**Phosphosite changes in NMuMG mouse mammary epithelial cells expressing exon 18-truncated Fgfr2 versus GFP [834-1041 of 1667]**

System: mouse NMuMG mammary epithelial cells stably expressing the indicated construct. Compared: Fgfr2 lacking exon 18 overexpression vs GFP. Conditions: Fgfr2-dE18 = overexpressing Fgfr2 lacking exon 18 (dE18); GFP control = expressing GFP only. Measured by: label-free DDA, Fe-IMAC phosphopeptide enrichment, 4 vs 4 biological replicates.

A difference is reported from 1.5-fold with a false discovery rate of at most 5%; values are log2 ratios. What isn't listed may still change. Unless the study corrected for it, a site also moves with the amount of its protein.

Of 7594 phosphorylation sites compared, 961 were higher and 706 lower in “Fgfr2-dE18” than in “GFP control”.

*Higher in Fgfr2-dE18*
Ppp1r18 S412 – Phostensin [Q8BQ30]	+1.2
Stambpl1 S242 – AMSH-like protease [Q76N33]	+1.2
Slc12a4 S37 – Solute carrier family 12 member 4 [Q9JIS8]	+1.2
Sik3 T469 – Serine/threonine-protein kinase SIK3 [Q6P4S6]	+1.2
Rps6 S236 – Small ribosomal subunit protein eS6 [P62754]	+1.2
Rps17 S113 – Small ribosomal subunit protein eS17 [P63276]	+1.2
Pex14 S232 – Peroxisomal membrane protein PEX14 [Q9R0A0]	+1.2
Mepce S192 – 7SK snRNA methylphosphate capping enzyme [Q8K3A9]	+1.2
Hdgfl2 S450 – Hepatoma-derived growth factor-related protein 2 [Q3UMU9]	+1.2
Septin6 S416 – Septin-6 [Q9R1T4]	+1.2
Mief1 S59 – Mitochondrial dynamics protein MID51 [Q8BGV8]	+1.2
Pik3c2a S1553 – Phosphatidylinositol 4-phosphate 3-kinase C2 domain-containing subunit alpha [Q61194]	+1.2
Mcrip1 T23 – Mapk-regulated corepressor-interacting protein 1 [Q3UGS4]	+1.2
Fgd6 S557 – FYVE, RhoGEF and PH domain-containing protein 6 [Q69ZL1]	+1.2
Map1b S1911 – Microtubule-associated protein 1B [P14873]	+1.2
Arap1 S232 – Arf-GAP with Rho-GAP domain, ANK repeat and PH domain-containing protein 1 [Q4LDD4]	+1.2
Msn S576 – Moesin [P26041]	+1.2
Hmga1 S6 – High mobility group protein HMG-I/HMG-Y [P17095]	+1.2
Cep170 S1155 – Centrosomal protein of 170 kDa [Q6A065]	+1.2
Cep170 S1188 – Centrosomal protein of 170 kDa [Q6A065]	+1.2
Map2 S1787 – Microtubule-associated protein 2 [P20357]	+1.2
Igf2bp3 S165 – Insulin-like growth factor 2 mRNA-binding protein 3 [Q9CPN8]	+1.2
Crtc3 S62 – CREB-regulated transcription coactivator 3 [Q91X84]	+1.2
Ncbp1 S22 – Nuclear cap-binding protein subunit 1 [Q3UYV9]	+1.2
Shroom4 S657 – Protein Shroom4 [Q1W617]	+1.2
Lrrfip1 S302 – Leucine-rich repeat flightless-interacting protein 1 [Q3UZ39]	+1.2
Nes S813 and/or S816 – Nestin [Q6P5H2]	+1.2
Slc12a2 T205 – Solute carrier family 12 member 2 [P55012]	+1.2
Sh3kbp1 S227 – SH3 domain-containing kinase-binding protein 1 [Q8R550]	+1.2
Eif4b S597 – Eukaryotic translation initiation factor 4B [Q8BGD9]	+1.2
Septin9 S85 – Septin-9 [Q80UG5]	+1.2
Nop56 S554 – Nucleolar protein 56 [Q9D6Z1]	+1.2
Triobp S1604 – TRIO and F-actin-binding protein [Q99KW3]	+1.2
Rin1 Y35 – Ras and Rab interactor 1 [Q921Q7]	+1.2
Iqsec1 S179 – IQ motif and SEC7 domain-containing protein 1 [Q8R0S2]	+1.2
Tmcc3 S242 – Transmembrane and coiled-coil domain protein 3 [Q8R310]	+1.2
Micall2 S766 – MICAL-like protein 2 [Q3TN34]	+1.2
Mast4 S264 – Microtubule-associated serine/threonine-protein kinase 4 [Q811L6]	+1.2
Arhgef40 S1472 – Rho guanine nucleotide exchange factor 40 [Q3UPH7]	+1.1
Usp9x S2443 – Ubiquitin carboxyl-terminal hydrolase 9X [P70398]	+1.1
Myo5a S1650 – Unconventional myosin-Va [Q99104]	+1.1
Hivep2 S565 – Transcription factor HIVEP2 [Q3UHF7]	+1.1
Anxa2 Y24 – Annexin A2 [P07356]	+1.1
Itprid2 S90 – Protein ITPRID2 [Q922B9]	+1.1
Top2b S1537 – DNA topoisomerase 2-beta [Q64511]	+1.1
Tnip1 S448 – TNFAIP3-interacting protein 1 [Q9WUU8]	+1.1
Cbx5 S93 – Chromobox protein homolog 5 [Q61686]	+1.1
Rgs12 S171 – Regulator of G-protein signaling 12 [Q8CGE9]	+1.1
Tnks1bp1 S1022 – 182 kDa tankyrase-1-binding protein [P58871]	+1.1
Pakap S348 – PALM2-AKAP2 fusion protein [O54931]	+1.1
Ptpn12 S673 – Tyrosine-protein phosphatase non-receptor type 12 [P35831]	+1.1
Slc20a2 S316 – Sodium-dependent phosphate transporter 2 [Q80UP8]	+1.1
Scrib S1265 – Protein scribble homolog [Q80U72]	+1.1
Bet1 S50 – BET1 homolog [O35623]	+1.1
Tpd52l2 S180 – Tumor protein D54 [Q9CYZ2]	+1.1
Map2 S28 – Microtubule-associated protein 2 [P20357]	+1.1
Pcm1 S378 – Pericentriolar material 1 protein [Q9R0L6]	+1.1
Rpap3 S429 – RNA polymerase II-associated protein 3 [Q9D706]	+1.1
Rtkn S220 – Rhotekin [Q8C6B2]	+1.1
Enc1 S406 – Ectoderm-neural cortex protein 1 [O35709]	+1.1
Ppp6r1 S739 – Serine/threonine-protein phosphatase 6 regulatory subunit 1 [Q7TSI3]	+1.1
Mapk3 T203 – Mitogen-activated protein kinase 3 [Q63844]	+1.1
Ncbp1 T21 – Nuclear cap-binding protein subunit 1 [Q3UYV9]	+1.1
Hectd1 S1538 – E3 ubiquitin-protein ligase HECTD1 [Q69ZR2]	+1.1
Arhgef40 S1080 – Rho guanine nucleotide exchange factor 40 [Q3UPH7]	+1.1
Svil S960 – Supervillin [Q8K4L3]	+1.1
Tanc2 S1583 – Protein TANC2 [A2A690]	+1.1
Akap13 S1908 – A-kinase anchor protein 13 [E9Q394]	+1.1
Larp1 T759 – La-related protein 1 [Q6ZQ58]	+1.1
Rtn4 S489 – Reticulon-4 [Q99P72]	+1.1
Palld S782 – Palladin [Q9ET54]	+1.1
Zdhhc5 S621 – Palmitoyltransferase ZDHHC5 [Q8VDZ4]	+1.1
Bzw2 S412 – eIF5-mimic protein 1 [Q91VK1]	+1.1
Itprid2 S667 – Protein ITPRID2 [Q922B9]	+1.1
Frmd4a S679 – FERM domain-containing protein 4A [Q8BIE6]	+1.1
Flna S2152 – Filamin-A [Q8BTM8]	+1.1
Rpp30 S251 – Ribonuclease P protein subunit p30 [O88796]	+1.1
Prrc2a S761 – Protein PRRC2A [Q7TSC1]	+1.1
Vim S42 – Vimentin [P20152]	+1.1
Zyx S336 – Zyxin [Q62523]	+1.1
Tut4 S176 – Terminal uridylyltransferase 4 [B2RX14]	+1.1
Atrx S663 – Transcriptional regulator ATRX [Q61687]	+1.1
Lrp1 S4524 – Prolow-density lipoprotein receptor-related protein 1 [Q91ZX7]	+1.1
Dync1i2 S81 – Cytoplasmic dynein 1 intermediate chain 2 [O88487]	+1.1
Runx1 S276 – Runt-related transcription factor 1 [Q03347]	+1.1
Arhgef12 S1327 – Rho guanine nucleotide exchange factor 12 [Q8R4H2]	+1.1
Nedd4l S371 – E3 ubiquitin-protein ligase NEDD4-like [Q8CFI0]	+1.1
Cep170 S1213 – Centrosomal protein of 170 kDa [Q6A065]	+1.1
Camk2g S384 – Calcium/calmodulin-dependent protein kinase type II subunit gamma [Q923T9]	+1.1
Ptpn13 S493 – Tyrosine-protein phosphatase non-receptor type 13 [Q64512]	+1.0
Shc1 Y423 – SHC-transforming protein 1 [P98083]	+1.0
Skt S1843 – Sickle tail protein [A2AQ25]	+1.0
Cttnbp2nl S522 – CTTNBP2 N-terminal-like protein [Q99LJ0]	+1.0
Hdac6 S43 – Protein deacetylase HDAC6 [Q9Z2V5]	+1.0
Akt1 T450 – RAC-alpha serine/threonine-protein kinase [P31750]	+1.0
Nf1 S866 – Neurofibromin [Q04690]	+1.0
Bclaf3 T139 – BCLAF1 and THRAP3 family member 3 [A2AG58]	+1.0
Pcm1 S384 – Pericentriolar material 1 protein [Q9R0L6]	+1.0
Rin1 S340 – Ras and Rab interactor 1 [Q921Q7]	+1.0
Tjp2 S1133 – Tight junction protein 2 [Q9Z0U1]	+1.0
Samd4b S271 – Protein Smaug homolog 2 [Q80XS6]	+1.0
Prkca S319 – Protein kinase C alpha type [P20444]	+1.0
Pitpnm3 S295 – Membrane-associated phosphatidylinositol transfer protein 3 [Q3UHE1]	+1.0
Svil S241 – Supervillin [Q8K4L3]	+1.0

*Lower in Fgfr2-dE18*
Xrn2 S475 – 5'-3' exoribonuclease 2 [Q9DBR1]	-0.9
Fcho2 S487 – F-BAR domain only protein 2 [Q3UQN2]	-0.9
Nucb2 S89 – Nucleobindin-2 [P81117]	-0.9
Ccne2 S21 – G1/S-specific cyclin-E2 [Q9Z238]	-0.9
Hirip3 S153 – HIRA-interacting protein 3 [Q8BLH7]	-0.9
Inpp5j S279 – Phosphatidylinositol 4,5-bisphosphate 5-phosphatase A [P59644]	-0.9
Mlf1 S34 – Myeloid leukemia factor 1 [Q9QWV4]	-0.9
Tjp1 S131 – Tight junction protein 1 [P39447]	-0.9
Fmnl1 S184 – Formin-like protein 1 [Q9JL26]	-0.9
Als2 S1454 – Alsin [Q920R0]	-0.9
Sorbs2 S379 – Sorbin and SH3 domain-containing protein 2 [Q3UTJ2]	-0.9
Sorbs2 T1001 – Sorbin and SH3 domain-containing protein 2 [Q3UTJ2]	-0.9
Cobll1 S396 – Cordon-bleu protein-like 1 [Q3UMF0]	-0.9
Nr2c2ap S22 – Nuclear receptor 2C2-associated protein [Q3TV70]	-0.9
Arhgef2 S122 – Rho guanine nucleotide exchange factor 2 [Q60875]	-0.9
Cgnl1 S284 – Cingulin-like protein 1 [Q6AW69]	-0.9
Pi4kb S277 – Phosphatidylinositol 4-kinase beta [Q8BKC8]	-0.9
Abi2 S177 – Abl interactor 2 [P62484]	-0.9
Cdc20 T106 – Cell division cycle protein 20 homolog [Q9JJ66]	-0.9
Luzp1 S660 – Leucine zipper protein 1 [Q8R4U7]	-0.9
Anxa3 S19 – Annexin A3 [O35639]	-0.9
Sh3bp4 S245 – SH3 domain-binding protein 4 [Q921I6]	-0.9
Zcchc8 T474 – Zinc finger CCHC domain-containing protein 8 [Q9CYA6]	-0.9
Pex39 S102 – Peroxisomal biogenesis factor 39 [Q9D727]	-0.9
Myo1c S864 – Unconventional myosin-Ic [Q9WTI7]	-0.9
Cavin2 S288 – Caveolae-associated protein 2 [Q63918]	-0.9
Myo1c S408 – Unconventional myosin-Ic [Q9WTI7]	-0.9
Erbin S1276 – Erbin [Q80TH2]	-0.9
Phldb2 S199 – Pleckstrin homology-like domain family B member 2 [Q8K1N2]	-0.9
Bcl2l13 S343 – Bcl-2-like protein 13 [P59017]	-0.9
Cavin1 S42 – Caveolae-associated protein 1 [O54724]	-0.9
Sorbs2 S1097 – Sorbin and SH3 domain-containing protein 2 [Q3UTJ2]	-0.9
Cgnl1 S203 – Cingulin-like protein 1 [Q6AW69]	-0.9
Kif3a T635 – Kinesin-like protein KIF3A [P28741]	-0.9
Custos S139 – Protein CUSTOS [Q3UY34]	-0.9
Phldb2 S976 – Pleckstrin homology-like domain family B member 2 [Q8K1N2]	-0.9
Wdr48 S335 – WD repeat-containing protein 48 [Q8BH57]	-0.9
Dhx33 T43 – ATP-dependent RNA helicase DHX33 [Q80VY9]	-0.9
Cavin2 S359 – Caveolae-associated protein 2 [Q63918]	-0.9
Phip S1315 – PH-interacting protein [Q8VDD9]	-0.9
Aftph S680 – Aftiphilin [Q80WT5]	-0.9
Sorbs2 S40 – Sorbin and SH3 domain-containing protein 2 [Q3UTJ2]	-0.9
Rbl1 T369 – Retinoblastoma-like protein 1 [Q64701]	-0.9
Map4k4 S621 – Mitogen-activated protein kinase kinase kinase kinase 4 [P97820]	-0.9
Psme2 S10 – Proteasome activator complex subunit 2 [P97372]	-0.9
Ppl S14 – Periplakin [Q9R269]	-0.8
Mapk14 Y182 – Mitogen-activated protein kinase 14 [P47811]	-0.8
Sbno2 T1237 – Protein strawberry notch homolog 2 [Q7TNB8]	-0.8
Recql5 S489 and/or S492 – ATP-dependent DNA helicase Q5 [Q8VID5]	-0.8
Sorbs2 S325 – Sorbin and SH3 domain-containing protein 2 [Q3UTJ2]	-0.8
Hdac7 S204 – Histone deacetylase 7 [Q8C2B3]	-0.8
Phlda3 S117 – Pleckstrin homology-like domain family A member 3 [Q9WV95]	-0.8
Cobll1 S384 – Cordon-bleu protein-like 1 [Q3UMF0]	-0.8
Luzp1 S395 – Leucine zipper protein 1 [Q8R4U7]	-0.8
Lrrc1 S456 – Leucine-rich repeat-containing protein 1 [Q80VQ1]	-0.8
Magi3 S833 – Membrane-associated guanylate kinase, WW and PDZ domain-containing protein 3 [Q9EQJ9]	-0.8
Tnks1bp1 S796 – 182 kDa tankyrase-1-binding protein [P58871]	-0.8
Rbbp8 T315 – DNA endonuclease RBBP8 [Q80YR6]	-0.8
Tjp1 S125 – Tight junction protein 1 [P39447]	-0.8
Nucks1 S181 – Nuclear ubiquitous casein and cyclin-dependent kinase substrate 1 [Q80XU3]	-0.8
Tmpo S422 – Lamina-associated polypeptide 2, isoforms alpha/zeta [Q61033]	-0.8
Slf2 S806 – SMC5-SMC6 complex localization factor protein 2 [Q6P9P0]	-0.8
Lipe S559 – Hormone-sensitive lipase [P54310]	-0.8
Ptk2 Y576 – Focal adhesion kinase 1 [P34152]	-0.8
Q8K2W9 S226 – Uncharacterized protein C14orf93 homolog	-0.8
Spidr S80 – DNA repair-scaffolding protein [Q8BGX7]	-0.8
Rps6kb2 S423 – Ribosomal protein S6 kinase beta-2 [Q9Z1M4]	-0.8
Nbn S433 – Nibrin [Q9R207]	-0.8
Vcan S2585 – Versican core protein [Q62059]	-0.8
Cobll1 S993 – Cordon-bleu protein-like 1 [Q3UMF0]	-0.8
Fancd2 S10 – Fanconi anemia group D2 protein homolog [Q80V62]	-0.8
Plekha7 S362 – Pleckstrin homology domain-containing family A member 7 [Q3UIL6]	-0.8
Kif11 T925 – Kinesin-like protein KIF11 [Q6P9P6]	-0.8
Arl6ip6 T19 – ADP-ribosylation factor-like protein 6-interacting protein 6 [Q8BH07]	-0.8
Dda1 S95 – DET1- and DDB1-associated protein 1 [Q9D9Z5]	-0.8
Psen2 S52 – Presenilin-2 [Q61144]	-0.8
Phactr4 S174 – Phosphatase and actin regulator 4 [Q501J7]	-0.8
Cgnl1 S199 – Cingulin-like protein 1 [Q6AW69]	-0.8
Pacsin3 S354 – Protein kinase C and casein kinase II substrate protein 3 [Q99JB8]	-0.8
Casp7 S16 – Caspase-7 [P97864]	-0.8
Ythdc2 S1236 – 3'-5' RNA helicase YTHDC2 [B2RR83]	-0.8
Ythdc2 S1294 – 3'-5' RNA helicase YTHDC2 [B2RR83]	-0.8
Cd2ap S224 – CD2-associated protein [Q9JLQ0]	-0.8
Ndufv3 S101 – NADH dehydrogenase [ubiquinone] flavoprotein 3, mitochondrial [Q8BK30]	-0.8
Trim3 S7 – Tripartite motif-containing protein 3 [Q9R1R2]	-0.8
Numa1 S2059 – Nuclear mitotic apparatus protein 1 [E9Q7G0]	-0.8
Tcof1 T803 – Treacle protein [O08784]	-0.8
Tns3 S571 – Tensin-3 [Q5SSZ5]	-0.8
Smarca5 S115 – SWI/SNF-related matrix-associated actin-dependent regulator of chromatin subfamily A member 5 [Q91ZW3]	-0.8
Dtl S678 – Denticleless protein homolog [Q3TLR7]	-0.8
Rras2 S186 – Ras-related protein R-Ras2 [P62071]	-0.8
Rbl1 S640 – Retinoblastoma-like protein 1 [Q64701]	-0.8
Mdc1 S929 – Mediator of DNA damage checkpoint protein 1 [Q5PSV9]	-0.8
Sorbs2 S378 – Sorbin and SH3 domain-containing protein 2 [Q3UTJ2]	-0.8
Usp36 S578 – Ubiquitin carboxyl-terminal hydrolase 36 [B1AQJ2]	-0.8
Cavin1 S302 – Caveolae-associated protein 1 [O54724]	-0.8
Cad S64 – Multifunctional protein CAD [B2RQC6]	-0.8
Brip1 S197 – Fanconi anemia group J protein homolog [Q5SXJ3]	-0.8
Cavin2 S363 – Caveolae-associated protein 2 [Q63918]	-0.8
Abi1 S222 – Abl interactor 1 [Q8CBW3]	-0.8
Rai14 S281 – Ankycorbin [Q9EP71]	-0.8
Znf318 S40 – Zinc finger protein 318 [Q99PP2]	-0.8
Cobll1 S551 – Cordon-bleu protein-like 1 [Q3UMF0]	-0.8
Stag1 S20 – Cohesin subunit SA-1 [Q9D3E6]	-0.8